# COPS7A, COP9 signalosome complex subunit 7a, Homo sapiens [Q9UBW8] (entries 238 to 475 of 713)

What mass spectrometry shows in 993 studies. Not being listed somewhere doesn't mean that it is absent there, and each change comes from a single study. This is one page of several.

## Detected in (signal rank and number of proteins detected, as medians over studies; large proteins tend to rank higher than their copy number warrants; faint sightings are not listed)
- microglia: rank 2500 of 7200 (1 study)
- pericytes (Homo sapiens with Human immunodeficiency virus 1 with Severe acute respiratory syndrome coronavirus 2): rank 2400 of 6500 (1 study)
- MAST109 cells: rank 2800 of 8700 (1 study)
- bone marrow mesenchymal stromal cells: rank 2100 of 4800 (2 studies, 1900 to 2200)
- HFF-1 cells (Homo sapiens with Human betaherpesvirus 5): rank 2100 of 5100 (1 study)
- prostate tumor orthograft (Homo sapiens with Mus musculus): rank 1500 of 2700 (1 study)
- KGN cells: rank 1900 of 4100 (3 studies, 1700 to 2000)
- kidney cortex: rank 2100 of 4600 (2 studies, 1900 to 2200)
- patient-derived glioblastoma cells: rank 1900 of 4100 (1 study)
- cervical squamous cell carcinoma cells: rank 2400 of 6300 (1 study)
- endothelial cells: rank 2000 of 4300 (1 study)
- dermal lymphatic endothelial cells: rank 2100 of 4600 (1 study)
- intestinal epithelial cell monolayers: rank 2300 of 5500 (1 study)
- HEK293T cells: rank 2300 of 5600 (40 studies, middle half 1700 to 2800)
- HPNE cells: rank 2100 of 4900 (1 study)
- myospheres: rank 1500 of 2500 (1 study)
- bronchial epithelial cells: rank 2300 of 5500 (1 study)
- paraganglioma: rank 1800 of 3500 (1 study)
- MCF7-TR cells: rank 1700 of 3100 (1 study)
- MDA-MB-468 cells: rank 2200 of 5400 (4 studies, 1600 to 2600)
- U2OS cells: rank 2400 of 5900 (16 studies, middle half 1900 to 2600)
- Huh1 cells: rank 2300 of 5900 (2 studies, 2200 to 2500)
- SK-MEL-28 cells: rank 3200 of 11000 (1 study)
- HUVEC-CS cells: rank 2400 of 5900 (1 study)
- umbilical vein endothelial cells: rank 2400 of 5900 (3 studies, 2000 to 2600)
- iPSC-derived cortical neurons: rank 2300 of 5500 (2 studies, 1300 to 3200)
- WPMY-1 cells: rank 1700 of 3100 (1 study)
- meninges: rank 1600 of 2800 (2 studies, 1500 to 1800)
- ERα-CALUX cells: rank 2100 of 4700 (1 study)
- Ramos cells: rank 2300 of 5500 (4 studies, 2200 to 2500)
- HL-60 cells: rank 2300 of 5400 (3 studies, 1000 to 3000)
- DAOY cells: rank 2400 of 5900 (2 studies, 1600 to 3200)
- LS180 cells: rank 3200 of 11000 (1 study)
- sperm: rank 2200 of 5000 (5 studies, 1200 to 2800)
- pancreatic stellate cells: rank 2000 of 4200 (1 study)
- A549 cells (Homo sapiens with Influenza B virus): rank 2300 of 5300 (1 study)
- NCI-H2030 cells: rank 2300 of 5600 (2 studies, 2100 to 2600)
- iPSC-derived astrocytes (Homo sapiens with JC polyomavirus): rank 2700 of 7600 (1 study)
- differentiated neurons: rank 1800 of 3200 (1 study)
- Caki-2 cells: rank 1800 of 3300 (1 study)
- BT12 cells: rank 1500 of 2400 (1 study)
- SK-MEL-2 cells: rank 2500 of 6600 (1 study)
- urothelial tumoroids: rank 1900 of 3800 (1 study)
- Huh7 cells: rank 2700 of 7200 (9 studies, middle half 2000 to 2800)
- bronchial epithelial cells (Homo sapiens with Severe acute respiratory syndrome coronavirus 2): rank 2300 of 5400 (1 study)
- MV4-11 cells: rank 2600 of 6700 (5 studies, 1400 to 3700)
- colorectal tumor: rank 3100 of 10000 (1 study)
- A549 cells (Homo sapiens with Human adenovirus C serotype 5): rank 2400 of 5600 (1 study)
- internal thoracic artery endothelial cells: rank 1700 of 3000 (1 study)
- white matter: rank 1900 of 3600 (3 studies, 1600 to 3600)
- dermal microvascular endothelial cells: rank 2600 of 6700 (2 studies, 1800 to 3400)
- HPAF-II cells: rank 1900 of 3400 (2 studies, 1000 to 2700)
- skin organoid epidermis: rank 2700 of 7100 (1 study)
- leukemic stem/progenitor cells: rank 2800 of 7800 (1 study)
- iPSC-derived cardiomyocytes: rank 2500 of 6000 (5 studies, 1200 to 5300)
- trophoblast stem cells: rank 2300 of 5200 (2 studies, 2200 to 2400)
- osteoblasts: rank 2700 of 7100 (1 study)
- TIG-3 cells: rank 2600 of 6700 (1 study)
- brainstem: rank 2000 of 4000 (1 study)
- intrahepatic cholangiocarcinoma cell lines: rank 1600 of 2700 (1 study)
- enteroids: rank 2600 of 6300 (1 study)
- SNU-387 cells: rank 2600 of 6300 (2 studies, 2000 to 3100)
- MOLM-13 cells: rank 2500 of 5800 (3 studies, 1200 to 3800)
- nasal epithelium ALI culture: rank 2100 of 4300 (1 study)
- hTERT-BJ-5ta fibroblasts: rank 1600 of 2300 (1 study)
- occipital artery: rank 2100 of 4200 (1 study)
- bronchial epithelial cells (Homo sapiens with Severe acute respiratory syndrome-related coronavirus): rank 2400 of 5400 (1 study)
- testis: rank 2400 of 5700 (1 study)
- KYSE-270 cells: rank 2900 of 8300 (1 study)
- lung: rank 2800 of 7300 (4 studies, 1800 to 3600)
- monocyte-derived macrophages: rank 2500 of 5700 (5 studies, 1700 to 2900)
- U251 cells: rank 2400 of 5400 (3 studies, 1500 to 2400)
- A549 cells (Homo sapiens with Influenza A virus): rank 2700 of 7100 (4 studies, 1900 to 4300)
- honeycomb cyst airway: rank 1900 of 3500 (1 study)
- AC16 cells (Homo sapiens with Severe acute respiratory syndrome coronavirus 2): rank 2200 of 4400 (1 study)
- HBEC3-KT cells: rank 2200 of 4600 (1 study)
- prostate cancer cells: rank 3000 of 8400 (2 studies, 2100 to 3900)
- cerebral organoids: rank 2700 of 6800 (5 studies, 1800 to 4400)
- HMC3 cells: rank 3000 of 8100 (2 studies, 2400 to 3500)
- HT-29 cells: rank 2800 of 7500 (5 studies, 2100 to 3600)
- motor cortex: rank 1800 of 3000 (1 study)
- A549-ACE2 cells (Homo sapiens with Severe acute respiratory syndrome coronavirus 2): rank 2500 of 5700 (3 studies, 1900 to 3100)
- nasal epithelium ALI culture (Homo sapiens with Severe acute respiratory syndrome coronavirus 2): rank 2200 of 4300 (1 study)
- kidney tubular epithelial cells: rank 3200 of 9200 (1 study)
- LM3 cells: rank 2400 of 5300 (1 study)
- A549-ACE2 cells: rank 2500 of 5700 (3 studies, 2100 to 3100)
- lentoid bodies: rank 3100 of 8700 (1 study)
- anus: rank 1700 of 2600 (1 study)
- medulloblastoma: rank 2900 of 7700 (2 studies, 2200 to 3600)
- adipose-derived stem cells: rank 1800 of 3100 (1 study)
- HepaRG cells: rank 1600 of 2400 (1 study)
- HaCaT cells: rank 2400 of 5300 (6 studies, 710 to 4600)
- blood platelets: rank 1900 of 3200 (3 studies, 1300 to 1900)
- KM12L4a cells: rank 2500 of 5600 (1 study)
- UM-UC-3 cells: rank 2100 of 4100 (2 studies, 1700 to 2600)
- hepatocytes: rank 2200 of 4300 (6 studies, 1900 to 3400)
- Tig120 fibroblasts: rank 2000 of 3500 (1 study)
- cortical organoids: rank 2300 of 4900 (4 studies, 1700 to 3300)
- iPSC-derived retinal pigment epithelium: rank 2900 of 7600 (1 study)
- Expi293F cells: rank 2000 of 3400 (1 study)
- breast cell lines: rank 1600 of 2300 (1 study)
- skin: rank 2000 of 3400 (7 studies, 1700 to 2300)
- esophagus: rank 2300 of 4600 (4 studies, 1000 to 2700)
- HFFF-TERT fibroblasts: rank 2800 of 6900 (2 studies, 2200 to 3400)
- hepatocyte spheroids: rank 2000 of 3700 (1 study)
- MRC-5 cells: rank 2300 of 4700 (2 studies, 1800 to 2900)
- OMM2.5 cells: rank 2000 of 3400 (1 study)
- primary hepatocytes: rank 2500 of 5400 (2 studies, 2400 to 2600)
- fibroblasts (Homo sapiens with Murine respirovirus): rank 2900 of 7300 (1 study)
- C-28/I2 cells: rank 2100 of 3800 (1 study)
- neutrophils: rank 2400 of 5000 (1 study)
- pancreatic ductal adenocarcinoma xenograft (Homo sapiens with Mus musculus): rank 1800 of 2800 (1 study)
- Caco-2 cells: rank 2500 of 5200 (5 studies, 870 to 3700)
- SW480 and SW620 cells: rank 2100 of 3700 (1 study)
- skin mast cells: rank 1900 of 2900 (1 study)
- SK-OV-3 cells: rank 2400 of 4800 (3 studies, 2100 to 2400)
- glioblastoma primary cells: rank 1900 of 3200 (1 study)
- BT-549 cells: rank 2900 of 7000 (3 studies, 2700 to 3000)
- SW1990 cells: rank 2900 of 7000 (1 study)
- astrocytes: rank 2400 of 4800 (2 studies, 1500 to 3300)
- HFFF-TERT fibroblasts (Homo sapiens with Vaccinia virus): rank 2900 of 6900 (2 studies, 2400 to 3400)
- H4 cells: rank 2500 of 5100 (1 study)
- spleen: rank 2000 of 3200 (1 study)
- DKFZ-BT66 cells: rank 2600 of 5700 (1 study)
- RPTEC/TERT1 cells: rank 2200 of 4000 (1 study)
- NCI-H292 cells: rank 2700 of 6000 (1 study)
- BJ-5ta cells: rank 2800 of 6400 (1 study)
- Huh-7 Lunet cells: rank 1800 of 2700 (1 study)
- SKOV3-IP1 cells: rank 2800 of 6300 (1 study)
- pancreatic stroma: rank 2600 of 5300 (1 study)
- A375 cells: rank 2700 of 6000 (12 studies, middle half 2300 to 3300)
- naive pluripotent stem cells: rank 2300 of 4300 (1 study)
- BT-474 cells: rank 2800 of 6100 (3 studies, 1300 to 2800)
- N/TERT keratinocytes: rank 2400 of 4700 (1 study)
- H441 cells: rank 3100 of 7700 (2 studies, 2700 to 3500)
- adipose tissue mast cells: rank 1900 of 3000 (1 study)
- iPSC-derived macrophages: rank 2600 of 5300 (3 studies, 2500 to 2900)
- induced pluripotent stem cells: rank 3100 of 7800 (10 studies, middle half 2900 to 3300)
- SNU-423 cells: rank 2900 of 6600 (1 study)
- small airway: rank 1800 of 2600 (1 study)
- HSMM-C3 cells: rank 2300 of 4100 (1 study)
- A2780 cells: rank 3000 of 7300 (3 studies, 2100 to 3200)
- SK-MEL-147 cells: rank 3200 of 8000 (1 study)
- H1944 cells: rank 1800 of 2700 (1 study)
- RCC4 cells: rank 2800 of 6300 (1 study)
- Panc-1 cells: rank 2900 of 6600 (5 studies, 2400 to 4300)
- imBMEP-A cells: rank 2100 of 3500 (1 study)
- Flp-In T-REx 293 cells: rank 3300 of 8300 (1 study)
- mature monocyte-derived dendritic cells (Homo sapiens with human herpesvirus 1): rank 2200 of 3800 (1 study)
- pancreatic tumor: rank 3300 of 8200 (2 studies, 3100 to 3500)
- colon cancer cells: rank 2800 of 6100 (1 study)
- vertebra bone marrow: rank 2700 of 5400 (1 study)
- OPM-2 cells: rank 3200 of 8100 (1 study)
- LGG275 astrocytoma cells: rank 2600 of 5300 (1 study)
- OVSAHO cells: rank 2500 of 5000 (1 study)
- craniopharyngioma: rank 2600 of 5300 (1 study)
- THP-1 cells: rank 2800 of 6100 (9 studies, middle half 2400 to 3800)
- oral squamous cell carcinoma: rank 2500 of 4600 (1 study)
- HepG2 cells: rank 3000 of 6900 (14 studies, middle half 2500 to 3800)
- RC-K8 cells: rank 3200 of 7800 (1 study)
- SW48 cells: rank 2100 of 3400 (1 study)
- LN-229 cells: rank 2000 of 2900 (1 study)
- NIH:OVCAR-3 cells: rank 2600 of 4900 (1 study)
- mobilized peripheral blood CD34+ cells: rank 3300 of 8300 (1 study)
- stratum corneum: rank 2200 of 3500 (1 study)
- bone marrow plasma cells: rank 2600 of 4900 (2 studies, 1800 to 3400)
- K562 cells: rank 2900 of 6200 (15 studies, middle half 2500 to 3800)
- skull: rank 2400 of 4200 (2 studies, 2200 to 2500)
- premotor cortex: rank 2200 of 3700 (1 study)
- Ewing sarcoma xenograft tumors (Homo sapiens with Mus musculus): rank 2700 of 5600 (1 study)
- MCF7 and T47D cells: rank 3200 of 7400 (1 study)
- kidney organoids: rank 2400 of 4200 (1 study)
- keratinocytes: rank 2400 of 4200 (5 studies, 1900 to 3300)
- iPSC-derived cardioids: rank 2500 of 4600 (1 study)
- OCI cells: rank 2000 of 2900 (1 study)
- KCNR cells: rank 3400 of 8700 (1 study)
- urinary bladder: rank 2500 of 4600 (1 study)
- A375R cells: rank 2800 of 5600 (1 study)
- endometrium: rank 2300 of 4000 (1 study)
- MRC-5 cells (Homo sapiens with Simian adenovirus Y25 with Severe acute respiratory syndrome coronavirus 2): rank 2900 of 5900 (1 study)
- ARPE-19 cells: rank 3000 of 6600 (2 studies)
- OCI-Ly1 cells: rank 3300 of 7900 (1 study)
- Huh7 cells (Homo sapiens with SARS coronavirus): rank 3000 of 6500 (1 study)
- peripheral blood mononuclear cells: rank 3000 of 6300 (3 studies, 2000 to 3600)
- DU145 cells: rank 3000 of 6200 (2 studies, 2900 to 3100)
- iPSC-derived neural cells: rank 3400 of 8300 (1 study)
- NCI-H660 cells: rank 3700 of 9500 (1 study)
- teratoma: rank 2200 of 3400 (1 study)
- colon organoids: rank 3300 of 7500 (1 study)
- U-937 cells: rank 3000 of 6100 (4 studies, 1400 to 3500)
- lymphoblastoid cells: rank 2300 of 3600 (2 studies, 1600 to 2900)
- tumor pericytes: rank 2800 of 5600 (1 study)
- HGEK-16 gingival keratinocytes (Homo sapiens with Aggregatibacter actinomycetemcomitans): rank 2200 of 3300 (1 study)
- pancreatic cancer cell lines: rank 2200 of 3500 (1 study)
- SH-SY5Y cells: rank 3300 of 7500 (12 studies, middle half 2400 to 3800)
- HFFF2 cells (Homo sapiens with Human betaherpesvirus 5): rank 3100 of 6800 (1 study)
- brown adipocytes: rank 2100 of 3100 (1 study)
- embryoid bodies: rank 3200 of 7200 (1 study)
- RD cells: rank 3400 of 7700 (2 studies, 3200 to 3500)
- ileum: rank 2300 of 3500 (1 study)
- T47D cells: rank 2500 of 4300 (6 studies, 1600 to 3200)
- liver: rank 2700 of 4900 (13 studies, middle half 2500 to 3100)
- iPSC-derived neurons: rank 3200 of 6900 (3 studies, 2500 to 3600)
- Hs 578T cells: rank 2900 of 5600 (2 studies, 2800 to 3000)
- HFFF-TERT fibroblasts (Homo sapiens with Human betaherpesvirus 5): rank 3200 of 7000 (2 studies, 3100 to 3300)
- retinal pigment epithelium: rank 3200 of 7100 (1 study)
- A-498 cells: rank 2800 of 5300 (2 studies, 2000 to 3600)
- BE(2)-C cells: rank 2800 of 5400 (2 studies, 2000 to 3600)
- QBI-293 cells: rank 3200 of 7000 (1 study)
- A549 cells: rank 3100 of 6500 (22 studies, middle half 2700 to 3400)
- BeWo b30 cells: rank 2200 of 3300 (1 study)
- luminal progenitor cells: rank 3000 of 5800 (1 study)
- iPSC-derived endothelial cells: rank 3200 of 6700 (1 study)
- iPSC-derived astrocytes: rank 3200 of 6800 (4 studies, 2500 to 4000)
- BT40 cells: rank 2600 of 4600 (1 study)
- HEL cells: rank 2900 of 5500 (1 study)
- A549 cells (Homo sapiens with Severe acute respiratory syndrome coronavirus 2): rank 2500 of 4100 (4 studies, 1900 to 3800)
- femoral artery: rank 2400 of 3600 (1 study)
- PL-21 cells: rank 3000 of 5700 (1 study)
- Jurkat cells: rank 3400 of 7500 (9 studies, middle half 2500 to 3900)
- MelJuSo cells: rank 2800 of 5000 (2 studies, 2300 to 3300)
- U1 cells (Homo sapiens with Human immunodeficiency virus 1): rank 3200 of 6400 (1 study)
- SNU-C5 cells (Homo sapiens with Escherichia coli): rank 3800 of 9100 (1 study)
- breast: rank 3200 of 6600 (2 studies, 2500 to 3900)
- AC16 cells: rank 3200 of 6500 (2 studies, 3100 to 3300)
- macrophages: rank 2500 of 3900 (1 study)
- HCCLM3 cells: rank 3000 of 5800 (1 study)
- SeAx cells: rank 2300 of 3500 (1 study)
- Calu-3 cells (Homo sapiens with Severe acute respiratory syndrome coronavirus 2): rank 3400 of 7400 (4 studies, 2800 to 4000)
- memory T cells: rank 2900 of 5500 (1 study)
- colon mucosa: rank 2800 of 4900 (1 study)
- prostate cancer organoids: rank 3300 of 7100 (1 study)
- hepatic progenitor cells: rank 2300 of 3400 (1 study)
- NCI-H1568 cells: rank 3400 of 7200 (1 study)
- SNU-C5 cells: rank 3600 of 8000 (1 study)
- MIA PaCa-2 cells: rank 3100 of 6100 (8 studies, middle half 2900 to 3300)
- HFFF-TERT fibroblasts (Homo sapiens with human cytomegalovirus): rank 3000 of 5800 (1 study)
- Huh7 xenograft tumor (Homo sapiens with Mus musculus): rank 2600 of 4400 (1 study)